# PA14_18830 (Adenylosuccinate lyase), Pseudomonas aeruginosa

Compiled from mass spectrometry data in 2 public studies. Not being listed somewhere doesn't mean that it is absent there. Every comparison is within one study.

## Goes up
- transition to carbon starvation (immediately after switch) vs 48 h nitrogen starvation [Pseudomonas aeruginosa UCBPP-PA14 cells in MOPS minimal medium]: quantified only in Transition (n=4)
- nutrient-replete growth vs 48 h nitrogen starvation [Pseudomonas aeruginosa UCBPP-PA14 cells in MOPS minimal medium]: quantified only in Nutrient replete (n=4)
- 6 h vs 1 h of growth [Pseudomonas aeruginosa PA14 liquid cultures]: 1.7x (n=4)